# Proteins in human maternal serum during the third trimester of pregnancy

Serum was drawn at the start of the third trimester from pregnant women in a mother-infant cohort. Their children carried genetic susceptibility to type 1 diabetes. Proteins were identified by label-free LC-MS/MS of whole, undepleted serum, so the list is dominated by the classical high-abundance plasma proteins.

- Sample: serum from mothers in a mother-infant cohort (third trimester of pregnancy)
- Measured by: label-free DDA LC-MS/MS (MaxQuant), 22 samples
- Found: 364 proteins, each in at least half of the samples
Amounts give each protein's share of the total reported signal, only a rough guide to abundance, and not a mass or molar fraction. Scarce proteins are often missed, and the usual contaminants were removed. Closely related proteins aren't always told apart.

Albumin (ALB) [P02768]: 310000 ppm; Serotransferrin (TF) [P02787]: 89000 ppm; Apolipoprotein A-I (APOA1) [P02647]: 69000 ppm; Complement C3 (C3) [P01024]: 60000 ppm; Alpha-2-macroglobulin (A2M) [P01023]: 46000 ppm; Alpha-1-antitrypsin (SERPINA1) [P01009]: 26000 ppm; Haptoglobin (HP) [P00738]: 23000 ppm; Ceruloplasmin (CP) [P00450]: 22000 ppm; Immunoglobulin heavy constant gamma 3 (IGHG3/IGHG4/IGHG1) [P01860]: 21000 ppm; Immunoglobulin kappa constant (IGKC) [P01834]: 19000 ppm; Vitamin D-binding protein (GC) [P02774]: 18000 ppm; Hemopexin (HPX) [P02790]: 17000 ppm; Immunoglobulin heavy constant alpha 1 (IGHA1) [P01876]: 16000 ppm; Immunoglobulin heavy constant gamma 1 (IGHG1) [P01857]: 15000 ppm; Immunoglobulin heavy constant mu (IGHM) [P01871]: 13000 ppm.
Complement C4-A (C4A/C4B) [P0C0L4]: 13000 ppm; Apolipoprotein B-100 (APOB) [P04114]: 13000 ppm; Immunoglobulin heavy constant gamma 2 (IGHG2) [P01859]: 12000 ppm; Pregnancy zone protein (PZP) [P20742]: 11000 ppm; Apolipoprotein A-II (APOA2) [P02652]: 11000 ppm; Complement factor H (CFH) [P08603]: 10000 ppm; Immunoglobulin lambda-like polypeptide 5 (IGLL5/IGLC1/IGLC7) [B9A064]: 8400 ppm; Plasminogen (PLG) [P00747]: 7900 ppm; Inter-alpha-trypsin inhibitor heavy chain H4 (ITIH4) [Q14624]: 7200 ppm; Alpha-2-HS-glycoprotein (AHSG) [P02765]: 6700 ppm; Inter-alpha-trypsin inhibitor heavy chain H2 (ITIH2) [P19823]: 6700 ppm; Alpha-1B-glycoprotein (A1BG) [P04217]: 6400 ppm; Kininogen-1 (KNG1) [P01042]: 6300 ppm; Alpha-1-acid glycoprotein 1 (ORM1) [P02763]: 6000 ppm; Complement factor B (CFB) [P00751]: 5700 ppm.
Inter-alpha-trypsin inhibitor heavy chain H1 (ITIH1) [P19827]: 5000 ppm; Alpha-1-antichymotrypsin (SERPINA3) [P01011]: 4600 ppm; Angiotensinogen (AGT) [P01019]: 4200 ppm; Immunoglobulin heavy constant gamma 4 (IGHG4) [P01861]: 4200 ppm; Beta-2-glycoprotein 1 (APOH) [P02749]: 4100 ppm; Prothrombin (F2) [P00734]: 4000 ppm; Vitronectin (VTN) [P04004]: 3600 ppm; Apolipoprotein A-IV (APOA4) [P06727]: 3500 ppm; C4b-binding protein alpha chain (C4BPA) [P04003]: 3400 ppm; Fibronectin (FN1) [P02751]: 3300 ppm; Clusterin (CLU) [P10909]: 3000 ppm; Apolipoprotein C-III (APOC3) [P02656]: 2600 ppm; Afamin (AFM) [P43652]: 2200 ppm; Complement C5 (C5) [P01031]: 2100 ppm; Tenascin (TNC) [P24821]: 2000 ppm.
Antithrombin-III (SERPINC1) [P01008]: 1900 ppm; Apolipoprotein E (APOE) [P02649]: 1800 ppm; Transthyretin (TTR) [P02766]: 1800 ppm; Alpha-1-acid glycoprotein 2 (ORM2) [P19652]: 1600 ppm; Protein AMBP (AMBP) [P02760]: 1600 ppm; Serum paraoxonase/arylesterase 1 (PON1) [P27169]: 1500 ppm; Immunoglobulin lambda constant 7 (IGLC7) [A0M8Q6]: 1400 ppm; Gelsolin (GSN) [P06396]: 1400 ppm; Plasma protease C1 inhibitor (SERPING1) [P05155]: 1400 ppm; Heparin cofactor 2 (SERPIND1) [P05546]: 1200 ppm; Zinc-alpha-2-glycoprotein (AZGP1) [P25311]: 1100 ppm; Corticosteroid-binding globulin (SERPINA6) [P08185]: 1100 ppm; Immunoglobulin kappa variable 3D-20 (IGKV3D-20) [A0A0C4DH25]: 1100 ppm; Complement component C9 (C9) [P02748]: 1000 ppm; Coagulation factor XII (F12) [P00748]: 1000 ppm.
Haptoglobin-related protein (HPR) [P00739]: 1000 ppm; CD5 antigen-like (CD5L) [O43866]: 1000 ppm; Apolipoprotein L1 (APOL1) [O14791]: 950 ppm; Alpha-2-antiplasmin (SERPINF2) [P08697]: 950 ppm; Histidine-rich glycoprotein (HRG) [P04196]: 940 ppm; Retinol-binding protein 4 (RBP4) [P02753]: 910 ppm; Apolipoprotein D (APOD) [P05090]: 880 ppm; Immunoglobulin kappa variable 2D-28 (IGKV2D-28/IGKV2-40/IGKV2D-29/…) [P01615]: 800 ppm; Complement C1r subcomponent (C1R) [P00736]: 780 ppm; Plasma kallikrein (KLKB1) [P03952]: 730 ppm; Sex hormone-binding globulin (SHBG) [P04278]: 720 ppm; Apolipoprotein C-I (APOC1) [P02654]: 690 ppm; Complement component C6 (C6) [P13671]: 650 ppm; Immunoglobulin heavy variable 3-21 (IGHV3-21/IGHV3-43/IGHV3-20) [A0A0B4J1V1]: 650 ppm; Complement component C7 (C7) [P10643]: 630 ppm.
Leucine-rich alpha-2-glycoprotein (LRG1) [P02750]: 610 ppm; Apolipoprotein C-II (APOC2) [P02655]: 610 ppm; Complement factor I (CFI) [P05156]: 570 ppm; Immunoglobulin J chain (IGJ) [FVYHLSDLCK]: 550 ppm; Hemoglobin subunit alpha (HBA1) [P69905]: 540 ppm; Thyroxine-binding globulin (SERPINA7) [P05543]: 520 ppm; Complement component C8 beta chain (C8B) [P07358]: 510 ppm; Immunoglobulin kappa variable 4-1 (IGKV4-1) [P06312]: 490 ppm; Complement C1s subcomponent (C1S) [P09871]: 490 ppm; Immunoglobulin heavy variable 3-23 (IGHV3-23/IGHV3-74/IGHV3-66) [P01764]: 440 ppm; Vitamin K-dependent protein S (PROS1) [P07225]: 430 ppm; Insulin-like growth factor-binding protein complex acid labile subunit (IGFALS) [P35858]: 430 ppm; Pigment epithelium-derived factor (SERPINF1) [P36955]: 420 ppm; Platelet basic protein (PPBP) [P02775]: 420 ppm; Hemoglobin subunit beta (HBB) [P68871]: 420 ppm.
Fibulin-1 (FBLN1) [P23142]: 410 ppm; Complement factor H-related protein 1 (CFHR1/CFHR2) [Q03591]: 400 ppm; Complement C1q subcomponent subunit B (C1QB) [P02746]: 390 ppm; Factor VII-activating protease (HABP2) [Q14520]: 390 ppm; Inter-alpha-trypsin inhibitor heavy chain H3 (ITIH3) [Q06033]: 370 ppm; Complement C2 (C2) [P06681]: 370 ppm; Complement component C8 gamma chain (C8G) [P07360]: 360 ppm; Pregnancy-specific beta-1-glycoprotein 9 (PSG9) [Q00887]: 360 ppm; Hemoglobin subunit delta (HBD/HBB) [P02042]: 350 ppm; Carboxypeptidase N subunit 2 (CPN2) [P22792]: 320 ppm; Fibrinogen alpha chain (FGA) [P02671]: 320 ppm; Serum amyloid A-4 protein (SAA4) [P35542]: 310 ppm; Apolipoprotein M (APOM) [O95445]: 310 ppm; Complement component C8 alpha chain (C8A) [P07357]: 310 ppm; Immunoglobulin kappa variable 3D-11 (IGKV3D-11) [A0A0A0MRZ8]: 300 ppm.
Complement C4-B (C4B) [P0C0L5]: 290 ppm; Complement C1q subcomponent subunit C (C1QC) [P02747]: 290 ppm; N-acetylmuramoyl-L-alanine amidase (PGLYRP2) [Q96PD5]: 280 ppm; von Willebrand factor (VWF) [P04275]: 260 ppm; CD109 antigen (CD109) [Q6YHK3]: 250 ppm; Kallistatin (SERPINA4) [P29622]: 250 ppm; Immunoglobulin heavy variable 4-61 (IGHV4-61/IGHV4-4/IGHV4-31) [A0A0C4DH41]: 250 ppm; Pregnancy-specific beta-1-glycoprotein 1 (PSG1/PSG2) [P11464]: 250 ppm; Immunoglobulin kappa variable 3D-15 (IGKV3D-15) [A0A087WSY6]: 230 ppm; Coagulation factor XIII B chain (F13B) [P05160]: 230 ppm; Carboxypeptidase N catalytic chain (CPN1) [P15169]: 220 ppm; Pregnancy-specific beta-1-glycoprotein 7 (PSG7/PSG3/PSG1) [Q13046]: 220 ppm; Fetuin-B (FETUB) [Q9UGM5]: 220 ppm; Immunoglobulin heavy variable 3-15 (IGHV3-15) [A0A0B4J1V0]: 210 ppm; Bone marrow proteoglycan (PRG2) [P13727]: 210 ppm.
Platelet factor 4 (PF4/PF4V1) [P02776]: 210 ppm; Immunoglobulin kappa variable 3D-7 (IGKV3D-7) [A0A0C4DH55]: 200 ppm; Attractin (ATRN) [O75882]: 200 ppm; Pappalysin-1 (PAPPA) [Q13219]: 200 ppm; Galectin-3-binding protein (LGALS3BP) [Q08380]: 190 ppm; Immunoglobulin lambda variable 3-9 (IGLV3-9) [A0A075B6K5]: 190 ppm; Phosphatidylinositol-glycan-specific phospholipase D (GPLD1) [P80108]: 190 ppm; Lumican (LUM) [P51884]: 180 ppm; Immunoglobulin kappa variable 1-12 (IGKV1-12) [A0A0C4DH73]: 170 ppm; Ficolin-3 (FCN3) [O75636]: 170 ppm; Immunoglobulin kappa variable 1-5 (IGKV1-5) [P01602]: 170 ppm; Thrombospondin-1 (THBS1) [P07996]: 160 ppm; Immunoglobulin heavy variable 6-1 (IGHV6-1) [A0A0B4J1U7]: 150 ppm; Carboxypeptidase B2 (CPB2) [Q96IY4]: 140 ppm; Complement C1q subcomponent subunit A (C1QA) [P02745]: 140 ppm.
Pregnancy-specific beta-1-glycoprotein 4 (PSG4/PSG7/PSG3/…) [Q00888]: 130 ppm; Immunoglobulin heavy variable 5-51 (IGHV5-51) [A0A0C4DH38]: 130 ppm; Immunoglobulin kappa variable 2-24 (IGKV2-24) [A0A0C4DH68]: 130 ppm; Immunoglobulin heavy variable 1-69-2 (IGHV1-69-2/IGHV1-3) [A0A0G2JMI3]: 120 ppm; Coagulation factor X (F10) [P00742]: 110 ppm; Immunoglobulin kappa variable 1-27 (IGKV1-27/IGKV1-8/IGKV1-9) [A0A075B6S5]: 110 ppm; C4b-binding protein beta chain (C4BPB) [P20851]: 110 ppm; Pregnancy-specific beta-1-glycoprotein 3 (PSG3/PSG8/PSG1/…) [Q16557]: 100 ppm; Immunoglobulin lambda variable 3-10 (IGLV3-10) [A0A075B6K4]: 100 ppm; Beta-Ala-His dipeptidase (CNDP1) [Q96KN2]: 100 ppm; Lipopolysaccharide-binding protein (LBP) [P18428]: 95 ppm; Chorionic somatomammotropin hormone 2 (CSH2/CSH1/GH1/…) [P0DML3]: 90 ppm; Pregnancy-specific beta-1-glycoprotein 11 (PSG11/PSG1/PSG2/…) [Q9UQ72]: 84 ppm; Immunoglobulin heavy variable 3-72 (IGHV3-72) [A0A0B4J1Y9]: 82 ppm; Immunoglobulin heavy variable 3-74 (IGHV3-74) [A0A0B4J1X5]: 78 ppm.
Glutathione peroxidase 3 (GPX3) [P22352]: 78 ppm; Immunoglobulin heavy variable 1-18 (IGHV1-18) [A0A0C4DH31]: 77 ppm; Apolipoprotein(a) (LPA) [P08519]: 73 ppm; Immunoglobulin heavy constant delta (IGHD) [P01880]: 72 ppm; Coagulation factor IX (F9) [P00740]: 72 ppm; Properdin (CFP) [P27918]: 67 ppm; Immunoglobulin kappa variable 2D-29 (IGKV2D-29/IGKV2D-26/IGKV2-24) [A0A075B6S2]: 66 ppm; Tetranectin (CLEC3B) [P05452]: 66 ppm; Immunoglobulin lambda variable 7-46 (IGLV7-46) [A0A075B6I9]: 61 ppm; Immunoglobulin heavy variable 4-28 (IGHV4-28) [A0A0C4DH34]: 60 ppm; Protein Z-dependent protease inhibitor (SERPINA10) [Q9UK55]: 60 ppm; Immunoglobulin heavy variable 3-49 (IGHV3-49) [A0A0A0MS15]: 56 ppm; Serum amyloid A-1 protein (SAA1/SAA2) [P0DJI8]: 53 ppm; Phosphatidylcholine-sterol acyltransferase (LCAT) [P04180]: 52 ppm; Complement factor H-related protein 2 (CFHR2) [P36980]: 52 ppm.
Complement C1r subcomponent-like protein (C1RL) [Q9NZP8]: 50 ppm; Selenoprotein P (SEPP1) [LPTDSELAPR]: 47 ppm; Extracellular matrix protein 1 (ECM1) [Q16610]: 45 ppm; Transforming growth factor-beta-induced protein ig-h3 (TGFBI) [Q15582]: 41 ppm; Immunoglobulin lambda variable 8-61 (IGLV8-61) [A0A075B6I0]: 38 ppm; Apolipoprotein F (APOF) [Q13790]: 36 ppm; IgGFc-binding protein (FCGBP) [Q9Y6R7]: 35 ppm; Vitamin K-dependent protein C (PROC) [P04070]: 35 ppm; Polymeric immunoglobulin receptor (PIGR) [P01833]: 35 ppm; Biotinidase (BTD) [P43251]: 34 ppm; Immunoglobulin lambda variable 3-16 (IGLV3-16) [A0A075B6K0]: 33 ppm; Pregnancy-specific beta-1-glycoprotein 8 (PSG8/PSG1) [Q9UQ74]: 33 ppm; Insulin-like growth factor-binding protein 3 (IGFBP3) [P17936]: 33 ppm; Coagulation factor V (F5) [P12259]: 33 ppm; Immunoglobulin lambda variable 4-69 (IGLV4-69) [A0A075B6H9]: 31 ppm.
Immunoglobulin heavy variable 3-64 (IGHV3-64) [A0A075B6Q5]: 31 ppm; Immunoglobulin lambda variable 3-12 (IGLV3-12/IGLV3-9) [A0A075B6K2]: 29 ppm; Immunoglobulin kappa variable 1-8 (IGKV1-8/IGKV1-9) [A0A0C4DH67]: 27 ppm; Hepatocyte growth factor-like protein (MST1) [P26927]: 27 ppm; Monocyte differentiation antigen CD14 (CD14) [P08571]: 27 ppm; Fibrinogen gamma chain (FGG) [P02679]: 27 ppm; Vitamin K-dependent protein Z (PROZ) [P22891]: 27 ppm; Disintegrin and metalloproteinase domain-containing protein 12 (ADAM12) [O43184]: 25 ppm; Prenylcysteine oxidase 1 (PCYOX1) [Q9UHG3]: 25 ppm; Mannan-binding lectin serine protease 1 (MASP1) [P48740]: 24 ppm; Beta-2-microglobulin (B2M) [P61769]: 24 ppm; Immunoglobulin heavy variable 3-73 (IGHV3-73/IGHV3-49) [A0A0B4J1V6]: 22 ppm; Titin (TTN) [Q8WZ42]: 22 ppm; C-reactive protein (CRP) [P02741]: 22 ppm; Immunoglobulin lambda variable 2-18 (IGLV2-18) [A0A075B6J9]: 21 ppm.
Cholinesterase (BCHE) [P06276]: 21 ppm; Apolipoprotein C-IV (APOC4) [P55056]: 21 ppm; Immunoglobulin heavy variable 2-26 (IGHV2-26) [A0A0B4J1V2]: 19 ppm; EGF-containing fibulin-like extracellular matrix protein 1 (EFEMP1) [Q12805]: 18 ppm; Coagulation factor XI (F11) [P03951]: 17 ppm; Immunoglobulin kappa variable 6-21 (IGKV6-21) [A0A0C4DH24]: 17 ppm; Fibrinogen beta chain (FGB) [P02675]: 17 ppm; Immunoglobulin heavy variable 4-4 (IGHV4-4) [A0A075B6R2]: 17 ppm; Hemicentin-2 (HMCN2) [Q8NDA2]: 17 ppm; Cholesteryl ester transfer protein (CETP) [P11597]: 16 ppm; Pregnancy-specific beta-1-glycoprotein 2 (PSG2) [P11465]: 16 ppm; Mannan-binding lectin serine protease 2 (MASP2) [O00187]: 14 ppm; Proteoglycan 4 (PRG4) [Q92954]: 14 ppm; Adiponectin (ADIPOQ) [Q15848]: 14 ppm; Phospholipid transfer protein (PLTP) [P55058]: 13 ppm.
Tyrosine-protein phosphatase non-receptor type substrate 1 (SIRPA/SIRPG) [P78324]: 13 ppm; Hepatocyte growth factor activator serine protease (HGFAC) [Q04756]: 13 ppm; Ficolin-2 (FCN2) [Q15485]: 13 ppm; Mannose-binding protein C (MBL2) [P11226]: 13 ppm; Complement factor H-related protein 5 (CFHR5) [Q9BXR6]: 12 ppm; Insulin-like growth factor 2 (IGF2) [P01344]: 12 ppm; Immunoglobulin heavy variable 1-24 (IGHV1-24) [A0A0C4DH33]: 12 ppm; Lysozyme C (LYZ) [P61626]: 12 ppm; Actin, cytoplasmic 1 (ACTB/ACTG1) [P60709]: 12 ppm; Immunoglobulin kappa variable 2-40 (IGKV2-40) [A0A087WW87]: 11 ppm; Coagulation factor VII (F7) [P08709]: 11 ppm; Cystatin-C (CST3) [P01034]: 10 ppm; Neutrophil defensin 3 (DEFA3) [P59666]: 10 ppm; Immunoglobulin heavy variable 4-31 (IGHV4-31) [P0DP07]: 10 ppm; Insulin-like growth factor-binding protein 5 (IGFBP5) [P24593]: 9.4 ppm.
Immunoglobulin lambda variable 9-49 (IGLV9-49) [A0A0B4J1Y8]: 9.2 ppm; Thrombospondin-4 (THBS4/COMP) [P35443]: 9.1 ppm; SH3 domain-binding glutamic acid-rich-like protein 3 (SH3BGRL3) [Q9H299]: 8.6 ppm; L-selectin (SELL) [P14151]: 8.3 ppm; Immunoglobulin heavy variable 3-43 (IGHV3-43) [A0A0B4J1X8]: 8.3 ppm; Phosphoglycerate kinase 1 (PGK1) [P00558]: 8.1 ppm; Cathelicidin antimicrobial peptide (CAMP) [P49913]: 7.9 ppm; Sulfhydryl oxidase 1 (QSOX1) [O00391]: 7.7 ppm; Autotaxin (ENPP2) [Q13822]: 7.3 ppm; SPARC (SPARC) [P09486]: 7.1 ppm; Platelet glycoprotein Ib alpha chain (GP1BA) [P07359]: 6.7 ppm; Short transient receptor potential channel 4 (TRPC4) [Q9UBN4]: 6.6 ppm; Complement factor D (CFD) [P00746]: 6.6 ppm; Basement membrane-specific heparan sulfate proteoglycan core protein (HSPG2) [P98160]: 6.4 ppm; Cadherin-5 (CDH5) [P33151]: 6.3 ppm.
Poliovirus receptor (PVR) [P15151]: 6.1 ppm; Platelet glycoprotein V (GP5) [P40197]: 5.9 ppm; Pregnancy-specific beta-1-glycoprotein 6 (PSG6) [Q00889]: 5.8 ppm; Neuropilin-1 (NRP1) [O14786]: 5.7 ppm; Immunoglobulin heavy variable 1-3 (IGHV1-3) [A0A0C4DH29]: 5.6 ppm; Piezo-type mechanosensitive ion channel component 2 (PIEZO2) [Q9H5I5]: 5.3 ppm; Immunoglobulin lambda-like polypeptide 1 (IGLL1) [P15814]: 5.2 ppm; Choriogonadotropin subunit beta variant 2 (CGB2/CGB1) [Q6NT52]: 5.2 ppm; Immunoglobulin kappa variable 1D-13 (IGKV1D-13) [A0A0B4J2D9]: 5.2 ppm; Cartilage acidic protein 1 (CRTAC1) [Q9NQ79]: 4.9 ppm; Leucyl-cystinyl aminopeptidase (LNPEP) [Q9UIQ6]: 4.9 ppm; Complement factor H-related protein 3 (CFHR3/CFHR4) [Q02985]: 4.8 ppm; CD44 antigen (CD44) [P16070]: 4.7 ppm; Macrophage colony-stimulating factor 1 receptor (CSF1R) [P07333]: 4.6 ppm; Peptidase inhibitor 16 (PI16) [Q6UXB8]: 4.6 ppm.
72 kDa type IV collagenase (MMP2) [P08253]: 4.3 ppm; Transferrin receptor protein 1 (TFRC) [P02786]: 4.2 ppm; Tenascin-X (TNXB) [P22105]: 3.9 ppm; Lymphatic vessel endothelial hyaluronic acid receptor 1 (LYVE1) [Q9Y5Y7]: 3.7 ppm; Glyceraldehyde-3-phosphate dehydrogenase (GAPDH) [P04406]: 3.6 ppm; Complement factor H-related protein 4 (CFHR4) [Q92496]: 3.5 ppm; Adipocyte plasma membrane-associated protein (APMAP) [Q9HDC9]: 3.4 ppm; Dopamine beta-hydroxylase (DBH) [P09172]: 3.4 ppm; Immunoglobulin lambda variable 5-45 (IGLV5-45) [A0A087WSX0]: 3.4 ppm; Alpha-actinin-1 (ACTN1/ACTN2/ACTN3/…) [P12814]: 3.2 ppm; Plastin-2 (LCP1) [P13796]: 3.2 ppm; Mannosyl-oligosaccharide 1,2-alpha-mannosidase IA (MAN1A1) [P33908]: 3.1 ppm; Coagulation factor XIII A chain (F13A1) [P00488]: 3 ppm; Pantetheinase (VNN1) [O95497]: 3 ppm; Ribonuclease inhibitor (RNH1) [P13489]: 2.9 ppm.
Ankyrin-1 (ANK1) [P16157]: 2.7 ppm; Aminopeptidase N (ANPEP) [P15144]: 2.7 ppm; 60 kDa heat shock protein, mitochondrial (HSPD1) [P10809]: 2.7 ppm; Insulin-like growth factor 1 (IGF1) [P05019]: 2.6 ppm; Pregnancy-specific beta-1-glycoprotein 5 (PSG5) [Q15238]: 2.6 ppm; Low affinity immunoglobulin gamma Fc region receptor III-A (FCGR3A/FCGR3B) [P08637]: 2.5 ppm; Serum amyloid A-2 protein (SAA2) [P0DJI9]: 2.4 ppm; Reelin (RELN) [P78509]: 2.4 ppm; Vasorin (VASN) [Q6EMK4]: 2.4 ppm; Cysteine-rich secretory protein 3 (CRISP3) [P54108]: 2.2 ppm; Helicase SRCAP (SRCAP) [Q6ZRS2]: 2.2 ppm; Immunoglobulin kappa variable 1D-8 (IGKV1D-8) [A0A087WSZ0]: 2.1 ppm; Secreted phosphoprotein 24 (SPP2) [Q13103]: 2.1 ppm; Gamma-glutamyl hydrolase (GGH) [Q92820]: 2.1 ppm; Interleukin-1 receptor accessory protein (IL1RAP) [Q9NPH3]: 2.1 ppm.
Serum paraoxonase/lactonase 3 (PON3) [Q15166]: 2.1 ppm; Collagen alpha-3(VI) chain (COL6A3) [P12111]: 2 ppm; Ubiquitin-ribosomal protein eL40 fusion protein (UBA52/RPS27A/UBB/…) [P62987]: 2 ppm; Insulin-like growth factor-binding protein 4 (IGFBP4) [P22692]: 1.9 ppm; Ubiquitin-like modifier-activating enzyme 1 (UBA1) [P22314]: 1.8 ppm; HLA class I histocompatibility antigen, A alpha chain (HLA-A/HLA-B/HLA-C) [P04439]: 1.8 ppm; Exostosin-2 (EXT2) [Q93063]: 1.7 ppm; Endothelial protein C receptor (PROCR) [Q9UNN8]: 1.7 ppm; Retinoic acid receptor responder protein 2 (RARRES2) [Q99969]: 1.7 ppm; Spectrin alpha chain, erythrocytic 1 (SPTA1) [P02549]: 1.7 ppm; Actin, aortic smooth muscle (ACTA2/ACTG2/ACTC1/…) [P62736]: 1.7 ppm; Protein kinase C-binding protein NELL2 (NELL2) [Q99435]: 1.7 ppm; Myosin-6 (MYH6) [P13533]: 1.6 ppm; Angiogenin (ANG) [P03950]: 1.6 ppm; Neurogenic locus notch homolog protein 2 (NOTCH2) [Q04721]: 1.6 ppm.
Proteasome subunit alpha type-1 (PSMA1) [P25786]: 1.6 ppm; Serum amyloid P-component (APCS) [P02743]: 1.5 ppm; Receptor-type tyrosine-protein phosphatase eta (PTPRJ) [Q12913]: 1.4 ppm; Endoplasmic reticulum chaperone BiP (HSPA5) [P11021]: 1.4 ppm; Immunoglobulin heavy variable 1-58 (IGHV1-58) [A0A0C4DH39]: 1.4 ppm; Peroxiredoxin-2 (PRDX2) [P32119]: 1.4 ppm; Lactotransferrin (LTF) [P02788]: 1.4 ppm; Ribonuclease pancreatic (RNASE1) [P07998]: 1.3 ppm; Hemoglobin subunit gamma-1 (HBG1/HBG2) [P69891]: 1.3 ppm; Talin-1 (TLN1) [Q9Y490]: 1.3 ppm; Lysosome-associated membrane glycoprotein 2 (LAMP2) [P13473]: 1.3 ppm; Multimerin-1 (MMRN1) [Q13201]: 1.3 ppm; Leukocyte elastase inhibitor (SERPINB1) [P30740]: 1.3 ppm; Hypoxia up-regulated protein 1 (HYOU1) [Q9Y4L1]: 1.3 ppm; Extracellular serine/threonine protein kinase FAM20C (FAM20C) [Q8IXL6]: 1.2 ppm.
Serglycin (SRGN) [P10124]: 1.2 ppm; Cartilage oligomeric matrix protein (COMP) [P49747]: 1.2 ppm; Transketolase (TKT) [P29401]: 1.2 ppm; Matrix metalloproteinase-9 (MMP9) [P14780]: 1.2 ppm; Target of Nesh-SH3 (ABI3BP) [Q7Z7G0]: 1.2 ppm; Sushi, von Willebrand factor type A, EGF and pentraxin domain-containing protein 1 (SVEP1) [Q4LDE5]: 1.1 ppm; Prostaglandin-H2 D-isomerase (PTGDS) [P41222]: 1.1 ppm; Metalloproteinase inhibitor 1 (TIMP1) [P01033]: 1.1 ppm; Vinculin (VCL) [P18206]: 1 ppm; Vascular cell adhesion protein 1 (VCAM1) [P19320]: 1 ppm; Plectin (PLEC) [Q15149]: 1 ppm; Ribonuclease 4 (RNASE4) [P34096]: 0.96 ppm; Band 3 anion transport protein (SLC4A1) [P02730]: 0.95 ppm; Di-N-acetylchitobiase (CTBS) [Q01459]: 0.9 ppm; G-protein coupled receptor 126 (GPR126) [LLLGSNQNEIVSLK]: 0.9 ppm.
Nidogen-1 (NID1) [P14543]: 0.89 ppm; Inhibin beta C chain (INHBC) [P55103]: 0.88 ppm; Procollagen C-endopeptidase enhancer 1 (PCOLCE) [Q15113]: 0.84 ppm; Multiple inositol polyphosphate phosphatase 1 (MINPP1) [Q9UNW1]: 0.83 ppm; Plexin domain-containing protein 2 (PLXDC2) [Q6UX71]: 0.82 ppm; Catalase (CAT) [P04040]: 0.82 ppm; Collectin-11 (COLEC11) [Q9BWP8]: 0.82 ppm; Intercellular adhesion molecule 2 (ICAM2) [P13598]: 0.8 ppm; A disintegrin and metalloproteinase with thrombospondin motifs 13 (ADAMTS13) [Q76LX8]: 0.78 ppm; Scavenger receptor cysteine-rich type 1 protein M130 (CD163) [Q86VB7]: 0.77 ppm; Nesprin-2 (SYNE2) [Q8WXH0]: 0.76 ppm; Serpin A11 (SERPINA11) [Q86U17]: 0.76 ppm; Neuronal cell adhesion molecule (NRCAM) [Q92823]: 0.71 ppm; Out at first protein homolog (OAF) [Q86UD1]: 0.7 ppm; L-lactate dehydrogenase B chain (LDHB/LDHAL6A/LDHA) [P07195]: 0.66 ppm.
Palmitoleoyl-protein carboxylesterase NOTUM (NOTUM) [Q6P988]: 0.66 ppm; Plasma serine protease inhibitor (SERPINA5) [P05154]: 0.65 ppm; Carbonic anhydrase 1 (CA1) [P00915]: 0.6 ppm; Periostin (POSTN) [Q15063]: 0.57 ppm; Neutrophil gelatinase-associated lipocalin (LCN2) [P80188]: 0.54 ppm; Platelet factor 4 variant (PF4V1) [P10720]: 0.52 ppm; Noelin (OLFM1) [Q99784]: 0.5 ppm; Diamine oxidase [copper-containing] (AOC1) [P19801]: 0.49 ppm; Pyruvate kinase PKM (PKM) [P14618]: 0.49 ppm; Cell adhesion molecule-related/down-regulated by oncogenes (CDON) [Q4KMG0]: 0.44 ppm; Lysosome-associated membrane glycoprotein 1 (LAMP1) [P11279]: 0.43 ppm; Latent-transforming growth factor beta-binding protein 1 (LTBP1) [Q14766]: 0.41 ppm; Proprotein convertase subtilisin/kexin type 9 (PCSK9) [Q8NBP7]: 0.38 ppm; Receptor-type tyrosine-protein phosphatase gamma (PTPRG) [P23470]: 0.36 ppm; Low affinity immunoglobulin gamma Fc region receptor III-B (FCGR3B) [O75015]: 0.36 ppm.
Immunoglobulin lambda variable 4-3 (IGLV4-3) [A0A075B6K6]: 0.36 ppm; Amyloid-beta precursor protein (APP) [P05067]: 0.29 ppm; Progranulin (GRN) [P28799]: 0.25 ppm; Cation-independent mannose-6-phosphate receptor (IGF2R) [P11717]: 0.19 ppm.

Albumin, transferrin, apolipoprotein A-I, complement C3 and alpha-2-macroglobulin lead the list, as expected for undepleted serum. Pregnancy zone protein ranks among the abundant proteins, and pregnancy-specific beta-1-glycoproteins are also detected. Both reflect the pregnant state.